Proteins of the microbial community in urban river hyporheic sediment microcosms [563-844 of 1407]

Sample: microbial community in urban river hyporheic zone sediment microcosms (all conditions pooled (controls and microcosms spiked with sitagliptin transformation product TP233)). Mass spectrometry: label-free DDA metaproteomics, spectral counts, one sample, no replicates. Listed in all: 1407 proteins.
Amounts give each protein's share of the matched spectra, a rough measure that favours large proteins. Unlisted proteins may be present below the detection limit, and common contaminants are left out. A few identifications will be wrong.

563. 87.bin.3.orig_01018 (Peptidoglycan-associated lipoprotein) [0.046%]
564. 85.bin.6.orig_00591 (Universal stress protein) [0.046%]
565. 82.bin.14.orig_02726 (Glutathione hydrolase proenzyme) [0.046%]
566. 85.bin.6.orig_01921 (Serine--tRNA ligase) [0.046%]
567. 87.bin.7.orig_00389 (protease modulator HflC) [0.046%]
568. 87.bin.7.orig_00846 (Carbon starvation protein CstA (peptide/pyruvate transporter)) [0.046%]
569. 87.bin.7.orig_00999 (Imelysin-like domain-containing protein) [0.046%]
570. 83.bin.4.permissive_00873 (ATP-dependent Clp protease, ATP-binding subunit ClpA) [0.046%]
571. 85.bin.6.orig_01097 (Vitamin B12-dependent ribonucleotide reductase) [0.046%]
572. 86.bin.1.orig_02008 (adenosylhomocysteinase) [0.046%]
573. 83.bin.4.permissive_01892 (phosphoglycerate dehydrogenase) [0.046%]
574. 86.bin.1.orig_02161 (OprD family porin) [0.046%]
575. 82.bin.14.orig_00668 (aspartate--tRNA ligase) [0.042%]
576. 86.bin.1.orig_02817 (dihydroxy-acid dehydratase) [0.042%]
577. 87.bin.7.orig_04752 (elongation factor G) [0.042%]
578. 82.bin.21.orig_00762 (50S ribosomal protein L1) [0.042%]
579. 82.bin.16.orig_03238 (adenosylhomocysteinase) [0.042%]
580. 82.bin.19.orig_00816 (4Fe-4S Mo/W bis-MGD-type domain-containing protein) [0.042%]
581. 82.bin.14.orig_01961 (Serine hydroxymethyltransferase) [0.042%]
582. 82.bin.16.orig_01182 (Formaldehyde-activating enzyme (5,6,7,8-tetrahydromethanopterin hydrolyase)) [0.042%]
583. 83.bin.11.orig_00413 (Ammonia monooxygenase alpha subunit) [0.042%]
584. 83.bin.4.permissive_00755 (50S ribosomal protein L6) [0.042%]
585. 85.bin.2.strict_00771 (Thiolase family protein) [0.042%]
586. 85.bin.6.orig_01282 (Protease 3) [0.042%]
587. 85.bin.6.orig_01693 (hypothetical protein) [0.042%]
588. 86.bin.1.orig_04044 (phenylacyl-CoA dehydrogenase) [0.042%]
589. 85.bin.6.orig_02821 (hypothetical protein) [0.042%]
590. 82.bin.14.orig_01183 (OmpA-like domain-containing protein) [0.042%]
591. 85.bin.6.orig_02916 (Transcription termination factor Rho) [0.042%]
592. 87.bin.7.orig_00451 (Ricin B lectin domain-containing protein) [0.042%]
593. 82.bin.16.orig_03109 (succinate--CoA ligase subunit alpha) [0.042%]
594. 87.bin.7.orig_04587 (Glycine zipper 2TM domain-containing protein) [0.042%]
595. 86.bin.1.orig_02126 (Outer membrane porin, OprD family) [0.042%]
596. 86.bin.1.orig_02013 (YceI family protein) [0.042%]
597. 86.bin.1.orig_04939 (putative ABC transporter substrate-binding protein YdcS) [0.042%]
598. 87.bin.7.orig_03761 (HTH-type transcriptional regulator CysB) [0.042%]
599. 86.bin.1.orig_04472 (3-oxoacyl-ACP reductase FabG) [0.042%]
600. 86.bin.1.orig_04078 (2-methylcitrate synthase) [0.042%]
601. 85.bin.6.orig_01899 (hypothetical protein) [0.042%]
602. 85.bin.6.orig_01642 (CarD-like/TRCF RNAP-interacting domain-containing protein) [0.042%]
603. 83.bin.4.permissive_00435 (Protease Do) [0.042%]
604. 82.bin.16.orig_01066 (methylmalonyl-CoA mutase) [0.042%]
605. 86.bin.1.orig_03087 (Serine hydroxymethyltransferase 1) [0.042%]
606. 86.bin.1.orig_04056 (malate synthase G) [0.042%]
607. 82.bin.2.orig_00547 (ATP synthase subunit beta, sodium ion specific) [0.042%]
608. 86.bin.1.orig_02569 (3-hydroxyacyl-ACP dehydratase FabZ) [0.042%]
609. 82.bin.14.orig_01974 (aspartate kinase) [0.042%]
610. 85.bin.6.orig_01358 (Acetylglutamate kinase) [0.042%]
611. 85.bin.6.orig_00355 (hypothetical protein) [0.042%]
612. 84.bin.6.permissive_00270 (Alginate export family protein) [0.042%]
613. 84.bin.14.orig_01339 (hypothetical protein) [0.042%]
614. 83.bin.4.permissive_01883 (YokE-like PH domain-containing protein) [0.042%]
615. 83.bin.4.permissive_00744 (30S ribosomal protein S4) [0.042%]
616. 86.bin.9.orig_00023 (Flagellin) [0.042%]
617. 86.bin.1.orig_03559 (nucleoside-diphosphate kinase) [0.042%]
618. 82.bin.14.orig_01794 (class II fructose-bisphosphate aldolase) [0.042%]
619. 82.bin.14.orig_01477 (Non-specific DNA-binding protein Dps / Iron-binding ferritin-like antioxidant protein / Ferroxidase) [0.042%]
620. 82.bin.14.orig_00971 (Dihydrolipoyl dehydrogenase) [0.042%]
621. 82.bin.14.orig_00145 (succinate dehydrogenase flavoprotein subunit) [0.042%]
622. 82.bin.14.orig_02727 (NAD(P)-dependent dehydrogenase, short-chain alcohol dehydrogenase family) [0.039%]
623. 82.bin.17.orig_03209 (hypothetical protein) [0.039%]
624. 82.bin.16.orig_02844 (Magnetosome formation protein MamQ, lipoprotein antigen LemA family) [0.039%]
625. 85.bin.6.orig_00847 (Histidine--tRNA ligase) [0.039%]
626. 85.bin.6.orig_01408 (Acetylornithine aminotransferase 1) [0.039%]
627. 85.bin.6.orig_01876 (Penicillin-binding protein 1A) [0.039%]
628. 86.bin.9.orig_02044 (Small ribosomal subunit protein uS3) [0.039%]
629. 85.bin.6.orig_02898 (Large ribosomal subunit protein uL22) [0.039%]
630. 85.bin.6.orig_02304 (Peptidase S1) [0.039%]
631. 83.bin.9.orig_00953 (Glutamine synthetase) [0.039%]
632. 83.bin.4.permissive_00551 (YbhB/YbcL family Raf kinase inhibitor-like protein) [0.039%]
633. 83.bin.11.orig_02058 (type I glutamate--ammonia ligase) [0.039%]
634. 82.bin.18.orig_02026 (hypothetical protein) [0.039%]
635. 82.bin.16.orig_03430 (trigger factor) [0.039%]
636. 82.bin.16.orig_00835 (Tripartite-type tricarboxylate transporter, extracytoplasmic receptor component TctC) [0.039%]
637. 82.bin.14.orig_01715 (nitrate reductase subunit beta) [0.039%]
638. 82.bin.12.strict_00209 (ribulose-phosphate 3-epimerase) [0.039%]
639. 79.bin.2.orig_00012 (50S ribosomal protein L9) [0.039%]
640. 85.bin.6.orig_02210 (Putative ABC transporter ATP-binding protein YxlF) [0.039%]
641. 86.bin.1.orig_04022 (translational GTPase TypA) [0.039%]
642. 84.bin.1.strict_01445 (ABC transporter substrate-binding protein) [0.039%]
643. 87.bin.7.orig_02731 (Sulfite reductase, beta subunit (hemoprotein)) [0.039%]
644. 87.bin.7.orig_01206 (rod shape-determining protein MreB) [0.039%]
645. 85.bin.1.permissive_00322 (Pyruvate:ferredoxin oxidoreductase or related 2-oxoacid:ferredoxin oxidoreductase, gamma subunit) [0.039%]
646. 82.bin.14.orig_01226 (Putative fused malic enzyme oxidoreductase putative phosphotransacetylase) [0.039%]
647. 82.bin.14.orig_00939 (2,3,4,5-tetrahydropyridine-2,6-dicarboxylate N-succinyltransferase) [0.039%]
648. 85.bin.6.orig_01929 (Arginine--tRNA ligase) [0.039%]
649. 85.bin.6.orig_02859 (hypothetical protein) [0.039%]
650. 86.bin.1.orig_00882 (Outer membrane beta-barrel protein assembly factor BamC) [0.039%]
651. 86.bin.9.orig_01489 (type I glutamate--ammonia ligase) [0.039%]
652. 86.bin.1.orig_01289 (translation initiation factor IF-3) [0.039%]
653. 87.bin.7.orig_01489 (F0F1 ATP synthase subunit epsilon) [0.039%]
654. 87.bin.7.orig_00941 (30S ribosomal protein S9) [0.039%]
655. 87.bin.3.orig_00876 (malate--CoA ligase subunit beta) [0.039%]
656. 85.bin.6.orig_02619 (Carbamoyl-phosphate synthase small chain) [0.039%]
657. 85.bin.6.orig_02416 (Large ribosomal subunit protein bL17) [0.039%]
658. 85.bin.6.orig_01308 (Calcium-binding protein) [0.039%]
659. 83.bin.4.permissive_00450 (Peptidoglycan-associated protein) [0.039%]
660. 82.bin.21.orig_01732 (P-II family nitrogen regulator) [0.039%]
661. 82.bin.14.orig_02272 (branched-chain amino acid transaminase) [0.039%]
662. 82.bin.14.orig_01412 (ATP synthase subunit b) [0.039%]
663. 82.bin.12.strict_01325 (c-type cytochrome) [0.039%]
664. 83.bin.4.permissive_00759 (50S ribosomal protein L14) [0.039%]
665. 86.bin.1.orig_02790 (phosphoglycerate dehydrogenase) [0.039%]
666. 82.bin.5.permissive_00717 (Chaperonin GroEL) [0.039%]
667. 87.bin.7.orig_03936 (Dienelactone hydrolase) [0.039%]
668. 87.bin.7.orig_01031 (histone-like nucleoid-structuring protein MvaT) [0.039%]
669. 84.bin.1.strict_03367 (hypothetical protein) [0.035%]
670. 82.bin.16.orig_03686 (Na+(or H+)/acetate symporter ActP) [0.035%]
671. 86.bin.1.orig_03057 (transaldolase) [0.035%]
672. 87.bin.7.orig_04075 (septum site-determining protein MinD) [0.035%]
673. 87.bin.7.orig_01663 (ABC-type metal ion transport system, periplasmic component/surface antigen) [0.035%]
674. 86.bin.1.orig_02430 (Large ribosomal subunit protein uL23) [0.035%]
675. 86.bin.1.orig_02106 (4-aminobutyrate--2-oxoglutarate transaminase) [0.035%]
676. 82.bin.14.orig_02472 (homoserine dehydrogenase) [0.035%]
677. 87.bin.7.orig_01114 (Inosine-5'-monophosphate dehydrogenase) [0.035%]
678. 87.bin.3.orig_02069 (molecular chaperone DnaK) [0.035%]
679. 83.bin.4.permissive_00301 (ketol-acid reductoisomerase) [0.035%]
680. 82.bin.5.permissive_02312 (TonB-dependent receptor plug domain-containing protein) [0.035%]
681. 83.bin.4.permissive_00249 (ADP-forming succinate--CoA ligase subunit beta) [0.035%]
682. 82.bin.14.orig_00528 (Acyl-CoA dehydrogenase) [0.035%]
683. 85.bin.6.orig_01708 (Ribosome-recycling factor) [0.035%]
684. 87.bin.7.orig_03494 (50S ribosomal protein L11) [0.035%]
685. 86.bin.1.orig_04636 (ATP-dependent Clp endopeptidase proteolytic subunit ClpP) [0.035%]
686. 86.bin.1.orig_01855 (histone-like nucleoid-structuring protein, MvaT/MvaU family) [0.035%]
687. 82.bin.5.permissive_02542 (Succinate dehydrogenase flavoprotein subunit) [0.035%]
688. 86.bin.1.orig_00962 (thiol peroxidase) [0.035%]
689. 85.bin.6.orig_02400 (Ribonuclease PH) [0.035%]
690. 85.bin.6.orig_02085 (hypothetical protein) [0.035%]
691. 85.bin.6.orig_01878 (Ribose-5-phosphate isomerase A) [0.035%]
692. 83.bin.4.permissive_00769 (50S ribosomal protein L3) [0.035%]
693. 85.bin.6.orig_00049 (Peptidyl-prolyl cis-trans isomerase) [0.035%]
694. 87.bin.7.orig_03513 (30S ribosomal protein S3) [0.035%]
695. 85.bin.6.orig_00964 (DNA topoisomerase 1) [0.035%]
696. 86.bin.1.orig_00527 (quinoprotein ethanol dehydrogenase) [0.035%]
697. 79.bin.2.orig_00122 (Ribonuclease E) [0.035%]
698. 87.bin.7.orig_00391 (adenylosuccinate synthase) [0.035%]
699. 86.bin.1.orig_00898 (peptidoglycan-associated lipoprotein Pal) [0.035%]
700. 85.bin.6.orig_02900 (Large ribosomal subunit protein uL16) [0.035%]
701. 85.bin.6.orig_01080 (Nucleoside diphosphate kinase) [0.035%]
702. 83.bin.4.permissive_02476 (DUF4148 domain-containing protein) [0.035%]
703. 82.bin.14.orig_01491 (50S ribosomal protein L15) [0.035%]
704. 82.bin.12.strict_00106 (Cytochrome P460 domain-containing protein) [0.035%]
705. 87.bin.7.orig_03920 (citrate synthase) [0.035%]
706. 82.bin.16.orig_02998 (2-oxoglutarate dehydrogenase E1 component) [0.035%]
707. 84.bin.1.strict_01588 (elongation factor G) [0.035%]
708. 86.bin.1.orig_00043 (thioredoxin TrxA) [0.035%]
709. 82.bin.14.orig_00150 (Homoaconitase/3-isopropylmalate dehydratase large subunit) [0.035%]
710. 82.bin.14.orig_02651 (4-hydroxy-tetrahydrodipicolinate synthase) [0.035%]
711. 82.bin.16.orig_01674 (glutamate synthase large subunit) [0.035%]
712. 82.bin.16.orig_03718 (30S ribosomal protein S21) [0.035%]
713. 82.bin.21.orig_00828 (ribonuclease E activity regulator RraA) [0.035%]
714. 87.bin.7.orig_00418 (ABC-type branched-chain amino acid transport system, ATPase component LivF) [0.035%]
715. 86.bin.1.orig_04370 (DUF2059 domain-containing protein) [0.035%]
716. 86.bin.1.orig_02425 (50S ribosomal protein L16) [0.035%]
717. 86.bin.1.orig_02416 (50S ribosomal protein L18) [0.035%]
718. 87.bin.7.orig_01249 (outer membrane protein assembly factor BamB) [0.032%]
719. 86.bin.1.orig_04152 (2,3,4,5-tetrahydropyridine-2,6-dicarboxylate N-succinyltransferase) [0.032%]
720. 86.bin.1.orig_03504 (glutamate synthase large subunit) [0.032%]
721. 86.bin.1.orig_02912 (RNA chaperone Hfq) [0.032%]
722. 86.bin.1.orig_02077 (Proteobacterial HemX domain, involved in 2-ketogluconate production (unrelated to B subtilis HemX, COG0755, no evidence of involvement in heme biosynthesis)) [0.032%]
723. 86.bin.1.orig_02315 (sulfate adenylyltransferase subunit CysN) [0.032%]
724. 87.bin.7.orig_03435 (ATP-dependent zinc metalloprotease FtsH) [0.032%]
725. 82.bin.2.orig_00646 (hypothetical protein) [0.032%]
726. 86.bin.1.orig_01816 (Spermidine/putrescine-binding periplasmic protein) [0.032%]
727. 82.bin.16.orig_03972 (50S ribosomal protein L4) [0.032%]
728. 85.bin.6.orig_01123 (Cold shock protein CspA) [0.032%]
729. 85.bin.6.orig_01601 (Acetolactate synthase small subunit) [0.032%]
730. 82.bin.16.orig_02018 (putative exporter protein, RND superfamily) [0.032%]
731. 87.bin.7.orig_03512 (50S ribosomal protein L22) [0.032%]
732. 87.bin.7.orig_03520 (30S ribosomal protein S14) [0.032%]
733. 83.bin.4.permissive_02452 (bifunctional methylenetetrahydrofolate dehydrogenase/methenyltetrahydrofolate cyclohydrolase FolD) [0.032%]
734. 84.bin.14.orig_00741 (Cyclohexanone monooxygenase) [0.032%]
735. 85.bin.6.orig_00128 (hypothetical protein) [0.032%]
736. 85.bin.6.orig_00633 (Aspartyl/glutamyl-tRNA(Asn/Gln) amidotransferase subunit B) [0.032%]
737. 85.bin.6.orig_01055 (Cyclohexadieny/prephenate dehydrogenase) [0.032%]
738. 85.bin.6.orig_01395 (Alanine--tRNA ligase) [0.032%]
739. 85.bin.6.orig_01663 (DSBA-like thioredoxin domain-containing protein) [0.032%]
740. 85.bin.6.orig_01729 (CSD domain-containing protein) [0.032%]
741. 85.bin.6.orig_02852 (DUF4424 domain-containing protein) [0.032%]
742. 86.bin.1.orig_02982 (polyphosphate kinase 2) [0.032%]
743. 87.bin.7.orig_03670 (acetyl-CoA carboxylase, carboxyltransferase subunit beta) [0.032%]
744. 87.bin.7.orig_02115 (Nucleotide-binding universal stress protein, UspA family) [0.032%]
745. 86.bin.9.orig_02615 (Hydroxypyruvate isomerase) [0.032%]
746. 86.bin.1.orig_03272 (DUF2383 domain-containing protein) [0.032%]
747. 85.bin.6.orig_02942 (NADH-quinone oxidoreductase) [0.032%]
748. 85.bin.6.orig_01230 (CN hydrolase domain-containing protein) [0.032%]
749. 82.bin.14.orig_00336 (hypothetical protein) [0.032%]
750. 82.bin.14.orig_00137 (aconitate hydratase AcnA) [0.032%]
751. 85.bin.6.orig_01393 (Citrate synthase) [0.032%]
752. 82.bin.14.orig_01749 (proton-translocating NAD(P)(+) transhydrogenase) [0.032%]
753. 82.bin.17.orig_00509 (F0F1 ATP synthase subunit alpha) [0.032%]
754. 86.bin.1.orig_04064 (Major outer membrane lipoprotein) [0.032%]
755. 86.bin.1.orig_04327 (ribonucleoside-diphosphate reductase subunit alpha) [0.032%]
756. 87.bin.3.orig_00877 (Citryl-CoA lyase) [0.032%]
757. 87.bin.7.orig_00942 (ubiquinol-cytochrome c reductase iron-sulfur subunit) [0.032%]
758. 85.bin.6.orig_01479 (Amino acid/amide ABC transporter substrate-binding protein, HAAT family) [0.032%]
759. 85.bin.6.orig_02724 (hypothetical protein) [0.032%]
760. 85.bin.6.orig_01085 (Phosphoribosylformylglycinamidine cyclo-ligase) [0.032%]
761. 82.bin.14.orig_00947 (hypothetical protein) [0.032%]
762. 83.bin.4.permissive_01893 (Archaeal aspartate aminotransferase or a related aminotransferase, includes purine catabolism protein PucG) [0.032%]
763. 86.bin.1.orig_00129 (Enamine deaminase RidA, house cleaning of reactive enamine intermediates, YjgF/YER057c/UK114 family) [0.032%]
764. 86.bin.1.orig_01572 (putative ribonuclease YlaK, contains NYN-type RNase and PhoH-family ATPase domains) [0.032%]
765. 82.bin.12.strict_00221 (50S ribosomal protein L1) [0.032%]
766. 86.bin.1.orig_02896 (ribonuclease R) [0.032%]
767. 86.bin.1.orig_02972 (Ribose-phosphate pyrophosphokinase) [0.032%]
768. 86.bin.1.orig_03574 (Diaminopimelate decarboxylase) [0.032%]
769. 86.bin.1.orig_04803 (Peptidoglycan-binding LysM) [0.032%]
770. 86.bin.1.orig_04933 (2,4-dienoyl-CoA reductase or related NADH-dependent reductase, Old Yellow Enzyme (OYE) family) [0.032%]
771. 87.bin.7.orig_00417 (high-affinity branched-chain amino acid ABC transporter ATP-binding protein LivG) [0.032%]
772. 85.bin.6.orig_00658 (DNA gyrase subunit A) [0.032%]
773. 87.bin.7.orig_04164 (Acetylornithine aminotransferase) [0.032%]
774. 82.bin.16.orig_02766 (alkyl hydroperoxide reductase subunit C) [0.032%]
775. 79.bin.2.orig_00543 (Sulfide dehydrogenase [flavocytochrome c] flavoprotein chain) [0.032%]
776. 87.bin.7.orig_01263 (IscS subfamily cysteine desulfurase) [0.032%]
777. 82.bin.14.orig_01302 (taurine ABC transporter substrate-binding protein) [0.032%]
778. 82.bin.16.orig_01717 (molecular chaperone DnaK) [0.032%]
779. 82.bin.16.orig_02195 (Ferredoxin) [0.032%]
780. 82.bin.16.orig_02137 (Prepilin-type N-terminal cleavage/methylation domain-containing protein) [0.032%]
781. 82.bin.14.orig_02698 (50S ribosomal protein L23) [0.032%]
782. 79.bin.2.orig_02630 (propionyl-CoA carboxylase) [0.032%]
783. 79.bin.2.orig_02355 (Nitrite reductase (NO-forming) / hydroxylamine reductase) [0.032%]
784. 81.bin.7.orig_01086 (Glutaminase) [0.032%]
785. 86.bin.9.orig_02038 (50S ribosomal protein L5) [0.032%]
786. 86.bin.9.orig_01208 (30S ribosomal protein S2) [0.032%]
787. 86.bin.7.orig_00694 (F0F1 ATP synthase subunit beta) [0.032%]
788. 87.bin.3.orig_00887 (cytochrome c oxidase subunit II) [0.032%]
789. 82.bin.16.orig_01468 (isocitrate lyase) [0.032%]
790. 82.bin.16.orig_02076 (RNA-binding region RNP-1) [0.032%]
791. 86.bin.9.orig_02169 (DNA-directed RNA polymerase subunit alpha) [0.032%]
792. 87.bin.7.orig_01324 (thioredoxin-disulfide reductase) [0.028%]
793. 86.bin.1.orig_04992 (Organic hydroperoxide reductase OsmC/OhrA) [0.028%]
794. 86.bin.1.orig_03751 (3-hydroxyacyl-[acyl-carrier-protein] dehydratase FabA) [0.028%]
795. 86.bin.1.orig_02777 (ABC-type metal ion transport system, periplasmic component/surface antigen) [0.028%]
796. 86.bin.1.orig_02630 (Long-chain fatty acid transport protein) [0.028%]
797. 85.bin.6.orig_02603 (hypothetical protein) [0.028%]
798. 85.bin.6.orig_01538 (ABC transporter permease) [0.028%]
799. 85.bin.6.orig_01045 (Chaperone protein HtpG) [0.028%]
800. 84.bin.6.permissive_01111 (Rubrerythrin) [0.028%]
801. 87.bin.3.orig_02081 (type I glutamate--ammonia ligase) [0.028%]
802. 79.bin.2.orig_00869 (leucyl aminopeptidase) [0.028%]
803. 82.bin.12.strict_01054 (transketolase) [0.028%]
804. 82.bin.14.orig_00726 (3-deoxy-7-phosphoheptulonate synthase) [0.028%]
805. 82.bin.14.orig_00987 (Outer membrane chaperone Skp (OmpH)) [0.028%]
806. 82.bin.14.orig_01892 (Glutathione S-transferase GST-6-0) [0.028%]
807. 82.bin.16.orig_00396 (Single-stranded DNA-binding protein) [0.028%]
808. 82.bin.16.orig_00539 (3-hydroxyacyl-CoA dehydrogenase) [0.028%]
809. 82.bin.16.orig_03292 (hypothetical protein) [0.028%]
810. 83.bin.10.strict_03455 (class I fructose-bisphosphate aldolase) [0.028%]
811. 83.bin.8.strict_01388 (Sec-dependent nitrous-oxide reductase) [0.028%]
812. 83.bin.9.orig_00598 (hypothetical protein) [0.028%]
813. 84.bin.14.orig_00305 (Putative ABC transporter extracellular solute binding protein) [0.028%]
814. 84.bin.14.orig_00992 (Formate--tetrahydrofolate ligase 1) [0.028%]
815. 84.bin.14.orig_01080 (ABC transporter substrate-binding protein) [0.028%]
816. 85.bin.6.orig_00098 (Glutathione S-transferase) [0.028%]
817. 83.bin.8.strict_00365 (elongation factor Tu) [0.028%]
818. 81.bin.4.orig_00894 (hypothetical protein) [0.028%]
819. 83.bin.4.permissive_01395 (Bacterial nucleoid DNA-binding protein IHF-alpha) [0.028%]
820. 82.bin.2.orig_02992 (Chaperonin GroEL) [0.028%]
821. 82.bin.16.orig_03927 (Malate dehydrogenase) [0.028%]
822. 82.bin.16.orig_03366 (dihydrolipoyl dehydrogenase) [0.028%]
823. 79.bin.3.orig_01572 (DNA-directed RNA polymerase subunit) [0.028%]
824. 84.bin.15.strict_01268 (Peroxiredoxin) [0.028%]
825. 85.bin.6.orig_00537 (K(+)-insensitive pyrophosphate-energized proton pump) [0.028%]
826. 87.bin.3.orig_00629 (NADP-specific glutamate dehydrogenase) [0.028%]
827. 85.bin.6.orig_00427 (UTP--glucose-1-phosphate uridylyltransferase) [0.028%]
828. 85.bin.6.orig_00804 (3-hydroxydecanoyl-[acyl-carrier-protein] dehydratase) [0.028%]
829. 85.bin.6.orig_01447 (Cytochrome c-type biogenesis protein CcmE) [0.028%]
830. 85.bin.6.orig_02159 (PBP domain-containing protein) [0.028%]
831. 86.bin.9.orig_02034 (50S ribosomal protein L18) [0.028%]
832. 87.bin.3.orig_00902 (F0F1 ATP synthase subunit B) [0.028%]
833. 85.bin.6.orig_00413 (hypothetical protein) [0.028%]
834. 86.bin.1.orig_04077 (methylisocitrate lyase) [0.028%]
835. 84.bin.3.orig_00587 (Tripartite tricarboxylate transporter substrate binding protein) [0.028%]
836. 87.bin.7.orig_03405 (Alkylhydroperoxidase family enzyme, contains CxxC motif) [0.028%]
837. 86.bin.1.orig_00623 (bifunctional phosphoribosylaminoimidazolecarboxamide formyltransferase/IMP cyclohydrolase) [0.028%]
838. 82.bin.14.orig_00036 (Outer membrane efflux protein) [0.028%]
839. 82.bin.16.orig_00269 (adenylate kinase) [0.028%]
840. 82.bin.14.orig_02186 (sodium-translocating pyrophosphatase) [0.028%]
841. 82.bin.14.orig_02318 (ATP-dependent Clp protease ATP-binding subunit ClpA) [0.028%]
842. 82.bin.14.orig_00773 (Transcription antitermination factor NusA, contains S1 and KH domains) [0.028%]
843. 82.bin.16.orig_02439 (Phasin domain-containing protein) [0.028%]
844. 83.bin.10.strict_00286 (DUF5666 domain-containing protein) [0.028%]